== Cricetulus griseus I79_009344 (ATP-dependent RNA helicase DDX1) [G3HFI6] ==

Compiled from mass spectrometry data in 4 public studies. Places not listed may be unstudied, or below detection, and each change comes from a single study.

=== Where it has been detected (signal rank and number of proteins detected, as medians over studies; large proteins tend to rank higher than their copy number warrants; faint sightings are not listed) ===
• CHO-K1 cells [no. 460 of 4400 (3 studies, 130 to 540)]
• CHO-K1GS cells [no. 560 of 4700 (1 study)]

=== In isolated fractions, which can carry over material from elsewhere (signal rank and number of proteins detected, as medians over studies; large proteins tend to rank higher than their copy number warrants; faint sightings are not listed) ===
• CHO cells, subcellular fractions pooled [no. 380 of 4600 (1 study)]